**Homo sapiens Ectonucleoside triphosphate diphosphohydrolase 1 (ENTPD1)**

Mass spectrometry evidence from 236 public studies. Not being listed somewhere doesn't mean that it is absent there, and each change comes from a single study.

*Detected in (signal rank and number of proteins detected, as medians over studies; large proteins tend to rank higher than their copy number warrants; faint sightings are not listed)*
* temporal artery  #64 of 4200 (1 study)
* occipital artery  #100 of 4200 (1 study)
* bile duct  #290 of 4600 (1 study)
* 1321N1 cells  #500 of 11000 (1 study)
* gastric tumor stroma  #280 of 1500 (1 study)
* dermis  #400 of 2500 (2 studies, 150 to 660)
* olfactory mucosa  #540 of 3300 (1 study)
* appendix  #470 of 2000 (1 study)
* mature scar  #400 of 1400 (1 study)
* fibroblastic foci  #480 of 2000 (2 studies, 390 to 580)
* UPMM2 cells  #590 of 3000 (1 study)
* umbilical artery  #250 of 500 (1 study)
* meninges  #620 of 2800 (2 studies, 530 to 720)
* UPMM3 cells  #670 of 3200 (1 study)
* interventricular septum  #880 of 5400 (1 study)
* Burkitt lymphoma tumor  #890 of 4900 (1 study)
* gastric tumor tissue immune cells  #530 of 1600 (1 study)
* endothelial colony forming cells  #1300 of 8300 (1 study)
* SD-1 cells  #1100 of 5700 (1 study)
* iPSC-derived endothelial cells  #1200 of 6700 (1 study)
* skull  #990 of 4200 (2 studies, 710 to 1300)
* thoracic aorta  #1300 of 6800 (1 study)
* head and neck squamous cell carcinoma tumor  #1500 of 9200 (1 study)
* kidney endothelial cells  #1400 of 8500 (1 study)
* femoral artery  #950 of 3600 (1 study)
* OMM2.3 cells  #900 of 3300 (1 study)
* iPSC-derived microglia  #1300 of 6500 (3 studies, 980 to 1800)
* colon submucosa/wall  #870 of 3000 (1 study)
* lung  #930 of 3400 (7 studies, 330 to 3400)
* blood outgrowth endothelial cells  #1500 of 8300 (1 study)
* pancreatic tumor  #1400 of 7600 (3 studies, 1000 to 4000)
* osteoblasts  #1400 of 7100 (1 study)
* brain endothelial cells  #1500 of 8500 (1 study)
* pelvis  #1200 of 5400 (1 study)
* pelvis bone marrow  #1200 of 5500 (1 study)
* gastric tumor tissue  #650 of 1500 (1 study)
* intestine  #840 of 2400 (2 studies, 330 to 1400)
* 92-1 cells  #950 of 2900 (1 study)
* skull bone marrow  #1200 of 4300 (1 study)
* carotid atherosclerotic plaque  #970 of 3000 (2 studies, 920 to 1000)
* vertebra bone marrow  #1300 of 5400 (1 study)
* OSU-CLL cells  #520 of 840 (1 study)
* chorionic villi  #500 of 770 (1 study)
* vertebra  #1400 of 5700 (1 study)
* liver metastasis  #1600 of 7000 (1 study)
* urinary bladder  #1300 of 4600 (1 study)
* placenta barrier model  #1600 of 7000 (1 study)
* pancreatic tumor stroma  #850 of 1900 (1 study)
* melanoma tumor  #1000 of 2700 (1 study)
* chronic lymphocytic leukemia cells  #1200 of 4000 (2 studies, 930 to 1600)
* aortic valve  #1200 of 3800 (1 study)
* lung alveoli  #850 of 1700 (1 study)
* T cells  #1400 of 4400 (3 studies, 980 to 1400)
* microglia  #1800 of 7200 (1 study)
* anus  #1100 of 2600 (1 study)
* UPMD2 cells  #1200 of 3200 (1 study)
* synovial membrane  #1800 of 7000 (1 study)
* thyroid gland  #1400 of 4100 (2 studies, 1100 to 1800)
* colorectal tumor  #1700 of 6100 (3 studies, 270 to 2200)
* cardiac endothelial cells  #2000 of 8400 (1 study)
* heart left ventricle  #1800 of 6800 (2 studies, 580 to 3100)
* paraganglioma  #1300 of 3500 (1 study)
* neutrophils  #1300 of 3200 (3 studies, 650 to 1900)
* lymphoblastoid cells  #1400 of 3600 (2 studies, 1200 to 1600)
* T2 cells  #1600 of 4700 (1 study)
* lung endothelial cells  #2200 of 8500 (1 study)
* pancreatic neuroendocrine neoplasm  #2000 of 7000 (1 study)
* oral squamous cell carcinoma  #1600 of 4600 (1 study)
* alveoli  #930 of 1400 (1 study)
* nasal mucosa  #1600 of 4000 (1 study)
* left atrium  #1800 of 5300 (1 study)
* visceral adipose tissue  #1200 of 2500 (1 study)
* placental villi  #1400 of 3200 (1 study)
* CD8+ T cells  #1400 of 2900 (1 study)
* pancreatic stroma  #1900 of 5300 (1 study)
* esophagus  #2000 of 5900 (2 studies, 1100 to 2900)
* aortic endothelial cells  #2400 of 8600 (1 study)
* myocardium  #1400 of 2800 (1 study)
* blood neutrophils  #1600 of 3800 (9 studies, middle half 1200 to 2000)
* testis  #1600 of 3900 (2 studies, 950 to 2300)
* ileum  #1600 of 3500 (1 study)
* macrophages  #1600 of 3600 (2 studies, 1100 to 2100)
* breast tumor  #2000 of 5800 (2 studies, 1400 to 2600)
* monocyte-derived macrophages  #2000 of 5700 (5 studies, 1400 to 2700)
* lung tumor  #1900 of 4700 (5 studies, 1500 to 2900)
* umbilical vein endothelial cells  #2100 of 5600 (2 studies, 2000 to 2200)
* iPSC-derived cardioids  #1900 of 4600 (1 study)
* skin  #1800 of 4200 (6 studies, 1200 to 2100)
* ovary  #1400 of 2300 (1 study)
* colon mucosa  #1900 of 4200 (3 studies, 1700 to 2200)
* kidney  #2000 of 4600 (2 studies, 1500 to 2500)
* tonsil  #1800 of 3600 (2 studies, 1000 to 2600)
* jejunal mucosa  #2500 of 6400 (1 study)
* olfactory bulb  #1800 of 3300 (1 study)
* placental villi (Homo sapiens with Zika virus)  #1800 of 3200 (1 study)
* white matter  #1900 of 3600 (1 study)
* mitral valve  #1700 of 3000 (1 study)
* colorectal adenoma  #2300 of 5200 (2 studies, 2000 to 2600)
* medulloblastoma  #2800 of 7700 (2 studies, 2600 to 3000)
* RC-K8 cells  #2800 of 7800 (1 study)
* colon  #2100 of 4400 (6 studies, 260 to 3000)
* placenta  #1600 of 2500 (1 study)
* metastatic pancreatic ductal adenocarcinoma tumor  #2700 of 7000 (1 study)
* CD8+ CAR-T cells  #2600 of 6400 (1 study)
* high-grade glioma  #2200 of 4600 (1 study)
* epithelium overlying fibroblastic foci  #1700 of 2500 (1 study)
* infrarenal aorta  #1600 of 2300 (1 study)
* liver endothelial cells  #3100 of 8400 (1 study)
* melanoma  #2600 of 6100 (2 studies, 1500 to 3800)
* iPSC-derived macrophages  #2300 of 4500 (4 studies, 820 to 2700)
* medulloblastoma tumor  #3100 of 8300 (1 study)
* glioblastoma  #3200 of 8300 (2 studies, 1500 to 4900)
* CD4+ CAR-T cells  #2500 of 5100 (1 study)
* circulating osteoprogenitor cells  #1900 of 2900 (1 study)
* CD8+ T cell clones  #1900 of 2800 (1 study)
* NCI-H1568 cells  #3100 of 7200 (1 study)
* K029A cells  #3000 of 6600 (1 study)
* rectal cancer  #2300 of 4000 (1 study)
* SK-MEL-28 cells  #3900 of 11000 (1 study)
* left ventricle  #2700 of 5000 (5 studies, 1700 to 3800)
* heart  #2500 of 4300 (2 studies, 2500 to 2600)
* right atrial appendage  #2400 of 3900 (1 study)
* breast  #3100 of 6600 (2 studies, 2500 to 3700)
* lentoid bodies  #3700 of 8700 (1 study)
* tumor  #3100 of 6200 (1 study)
* synovial fibroblasts  #3100 of 6000 (1 study)
* right atrium  #2900 of 5200 (2 studies, 2400 to 3500)
* brainstem  #2600 of 4000 (1 study)
* honeycomb cyst airway  #2400 of 3500 (1 study)
* monocytes  #2500 of 3900 (1 study)
* craniopharyngioma  #2500 of 3600 (1 study)
* bronchoalveolar lavage fluid  #2900 of 4600 (1 study)
* MEL202 R625G-DEG cells  #3700 of 7900 (1 study)
* HMy2.C1R cells  #3700 of 7700 (1 study)
* HUVEC  #4000 of 8500 (3 studies, 680 to 6200)
* brain microvascular endothelial cells  #3500 of 6500 (2 studies, 2500 to 4600)
* prostate  #3100 of 4700 (2 studies, 1500 to 4700)
* pancreatic islets  #3500 of 5800 (2 studies, 2900 to 4000)
* ovarian carcinoma  #3100 of 4400 (1 study)
* AML cells  #3600 of 6000 (1 study)
* exocrine pancreas  #3800 of 6700 (1 study)
* brain  #3500 of 5500 (2 studies, 3000 to 3900)
* prefrontal cortex  #4400 of 8500 (1 study)
* ovarian tumor  #4000 of 7300 (3 studies, 3200 to 4700)
* colon organoids  #4100 of 7500 (1 study)
* MCF7 cells  #4600 of 8900 (1 study)
* liver  #3600 of 5600 (9 studies, middle half 2700 to 4200)
* pancreas  #3900 of 6400 (2 studies, 3700 to 4200)
* kidney tubulointerstitium  #4100 of 6800 (1 study)
* exocrine pancreas parenchyma  #3800 of 5900 (1 study)
* kidney cortex  #4000 of 6200 (1 study)
* lymphoma cell lines  #6300 of 9100 (1 study)

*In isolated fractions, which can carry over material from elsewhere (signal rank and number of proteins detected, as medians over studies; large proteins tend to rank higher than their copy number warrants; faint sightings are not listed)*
* EBV B lymphoblastoid cells, cell surface  #12 of 2700 (1 study)
* P493-6 cells, membranes  #51 of 2700 (1 study)
* B cells, cell surface (Homo sapiens with Human gammaherpesvirus 4)  #38 of 410 (1 study)
* TOM-1 cells, cell surface  #140 of 2300 (1 study)
* monocytes, cell surface  #69 of 500 (1 study)
* ARH-77 cells, cell surface  #160 of 2500 (1 study)
* THP-1 cells, cell surface  #81 of 540 (1 study)
* appendix, lysosome-enriched fraction  #190 of 2100 (1 study)
* CD138+ myeloma plasma cells, cell surface  #75 of 330 (1 study)
* plasma cells, cell surface  #270 of 3500 (1 study)
* cerebral cortex, microvessels  #410 of 6100 (1 study)
* OMM2.5 cells, extracellular vesicles  #280 of 1600 (1 study)
* lung, soluble fraction  #490 of 2300 (1 study)
* lung, extracellular vesicles  #510 of 1800 (1 study)
* myeloma plasma cells, cell surface  #550 of 2000 (1 study)
* metastatic melanoma tissue, extracellular vesicles  #960 of 6000 (1 study)
* AMO-1 cells, cell surface  #630 of 2600 (3 studies, 580 to 730)
* white matter, extracellular vesicles  #900 of 3500 (1 study)

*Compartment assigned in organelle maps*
* nucleus (UniProt gives membrane and caveola)  NCI-H1975 cells, NCI-H2009 cells

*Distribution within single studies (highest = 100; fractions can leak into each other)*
* Kupffer cells 100, liver sinusoidal endothelial cells 1
* EBV B lymphoblastoid cells cell surface 100, TOM-1 cells cell surface 10, SUP-B15 cells cell surface 1, SEM cells cell surface 1, down to BEL-1 cells cell surface 1
* SD-1 cells 100, HL-60 cells 1, OCI-AML2 cells 1, SKM-1 cells 1
* RPMI-7951 cells 100, SH-4 cells 74, A375 cells 71, SK-MEL-3 cells 39, down to SK-MEL-1 cells 28
* COG-LL-356h cells 100, CCRF-SB cells 81, MHH-CALL-2 cells 23, TMD5 cells 20, down to COG-LL-394h cells 1
* stromal vascular fraction 100, white adipose tissue 99
* gastric tumor stroma 100, gastric tumor tissue immune cells 49, gastric tumor tissue 24

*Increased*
* EBV infection (4 days) vs uninfected [primary B cells isolated from human peripheral blood and cultured]: 2.6-fold (n=3)
* EBV infection (7 days) vs uninfected [primary B cells isolated from human peripheral blood and cultured]: 3.7-fold (n=3)
* EBV infection (14 days) vs uninfected [primary B cells isolated from human peripheral blood and cultured]: 4.9-fold (n=3)
* EBV infection (28 days) vs uninfected [primary B cells isolated from human peripheral blood and cultured]: 4.1-fold (n=3)
* colorectal cancer vs adenoma [colorectal carcinoma tissue vs colorectal adenoma tissue]: 1.5-fold (n=30)
* Barrett's esophagus vs normal esophagus [esophageal biopsies from humans]: 3.7-fold (n=5)
* Alzheimer's disease (Braak 4-6) vs non-demented controls (Braak 0-3) [frontal cortex tissue homogenates from human donors]: 1.8-fold (n=30)
* 14 days on 2D polystyrene vs day 0 [CD34-positive hematopoietic stem cells from mobilized peripheral blood of healthy donors, expanded in vitro]: 5.1-fold (n=4)
* 14 days on 3D PDMS scaffolds vs day 0 [CD34-positive hematopoietic stem cells from mobilized peripheral blood of healthy donors, expanded in vitro]: 4.3-fold (n=4)
* aneurysm tissue without thrombus vs control aorta [infrarenal abdominal aorta tissue from human adults]: 2.3-fold (n=5)
* day 60 vs day 5 of maturation, wild type [human iPSC-derived cardiomyocytes]: quantified only in WT day 60 flat (n=3)
* day 60 vs day 5 of maturation, cTnC D65A mutant [human iPSC-derived cardiomyocytes]: quantified only in D65A day 60 flat (n=3)
* iPSC-derived endothelial cells (day 21) vs undifferentiated iPSCs [human iPSC-derived endothelial cells vs human induced pluripotent stem cells]: quantified only in iEC (n=3)
* lymphocyte-rich hepatocellular carcinoma vs adjacent normal tissue [formalin-fixed paraffin-embedded liver tissue from patients with hepatocellular carcinoma]: 2.2-fold (n=13)
* hepatocellular carcinoma tumor vs adjacent non-tumorous liver [immune cell-depleted cell pellets (tumor, hepatocyte and stromal cells) from liver tissue of patients with hepatocellular carcinoma]: 3.9-fold (n=29)
* CAF-induced MDSC vs immature dendritic cells [monocyte-derived myeloid cells from healthy human blood donors]: 1.6-fold (n=3)
* ZNF217 knockout vs wild type [human RC-K8 lymphoma cell clones]: 1.6-fold (n=4)
* day 8 vs day 0 of neuronal induction, 2D culture [human ReNcell neural stem cells differentiated into neurons]: 2.4-fold (n=2)
* day 18 vs day 0 of neuronal induction, 2D culture [human ReNcell neural stem cells differentiated into neurons]: 3.8-fold (n=2)
* day 8 vs day 0 of neuronal induction, 3D culture [human ReNcell neural stem cells differentiated into neurons]: 2-fold (n=2)
* day 18 vs day 0 of neuronal induction, 3D culture [human ReNcell neural stem cells differentiated into neurons]: 1.9-fold (n=2)
* laminar shear stress vs static [human umbilical vein endothelial cells (HUVEC) cultured under flow or static conditions]: 2-fold (n=4)

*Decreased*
* adrenocortical tumour vs normal adrenal tissue [adrenal gland tissue from children]: 2.2-fold (n=32)
* colorectal cancer tumor vs adjacent normal tissue [colon tissue from colorectal cancer patients]: 1.8-fold (n=45)
* iPSC 201B7 vs parental dermal fibroblasts [human induced pluripotent stem cells 201B7 vs human dermal fibroblasts HDF1388 in culture]: quantified only in Fibroblasts (n=3)
* IFNγ plus LPS (48 h) vs untreated [macrophages differentiated from human induced pluripotent stem cells]: 1.8-fold (n=3)
* chronic BRAF-inhibitor resistant vs parental, both DMSO-treated [human K029A melanoma cells]: 15-fold (n=3)
* lung tumor vs normal tumor-adjacent tissue [lung tissue of non-small cell lung cancer patients]: 1.6-fold (n=25)
* stimulation (anti-CD3/CD28, IL-12, IL-18, 18 h) vs IL-2 only [IL-2 expanded human MAIT cells isolated from blood and cultured]: 1.8-fold (n=4)
* interleukin-4 (M2a polarisation) vs M-CSF-only control [surface proteins of human monocyte-derived macrophages differentiated in culture from CD14+ blood monocytes]: 4.1-fold (n=2)
* 1 mM glyoxal (48 h) vs untreated [primary human umbilical vein endothelial cells (HUVEC)]: 2-fold (n=4)

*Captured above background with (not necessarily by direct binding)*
* TLR7 probe vs IgG control [streptavidin pull-downs of cell-surface proximity-labelled human MEL562 melanoma cells]: quantified only in TLR7 probe (n=3)

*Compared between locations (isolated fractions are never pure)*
* density fraction 7 (mitochondria-enriched EVs) vs fraction 4 (endo-lysosomal-enriched EVs) [extracellular vesicles isolated by density gradient from postmortem brain tissue of individuals with Alzheimer's disease]: 1.7-fold lower (n=8)
* density fraction 8 vs fraction 1 [extracellular vesicles isolated by density gradient from postmortem brain tissue of individuals with Alzheimer's disease]: 3.4-fold lower (n=5)
* immune-enriched vs tumor-enriched cellular neighborhood [archival FFPE triple-negative breast cancer tissue, laser-microdissected cellular neighborhoods]: 6.7-fold higher (n=4)
* isolated cerebral vessels vs bulk cortical tissue [cortical brain tissue of healthy adult humans]: 21-fold higher (n=4)
* epithelium overlying fibroblastic foci vs IPF alveoli [laser-capture microdissected formalin-fixed lung tissue from humans]: 3.4-fold lower (n=11)
* FOXJ1-positive vs FOXJ1-negative epithelium [laser-microdissected epithelial cells from human fallopian tube lesions and high-grade serous carcinoma]: 1.5-fold lower (n=25)
* fibroblastic focus vs adjacent alveoli [Homo sapiens]: 2.8-fold higher (n=6)
* fibroblastic foci vs IPF alveoli [laser-capture microdissected formalin-fixed lung tissue from humans]: 1.8-fold higher (n=12)
* tumor cell regions vs cancer-associated fibroblast regions [Homo sapiens]: 3.4-fold lower (n=3)
* blood vessels vs alveoli [laser-microdissected formalin-fixed paraffin-embedded lung sections from people with idiopathic pulmonary fibrosis]: 4.8-fold higher (n=3)
* stroma vs tumor epithelium [Homo sapiens]: 4.7-fold higher (n=15)
* subacromial bursa vs supraspinatus tendon [Homo sapiens]: 2.1-fold higher (n=7)

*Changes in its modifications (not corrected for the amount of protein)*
* K5 ubiquitylation (GlyGly on lysine) (P49961): atrial fibrillation vs sinus rhythm [left atrial appendage tissue of patients undergoing cardiac valve surgery]: 1.5-fold higher (n=3)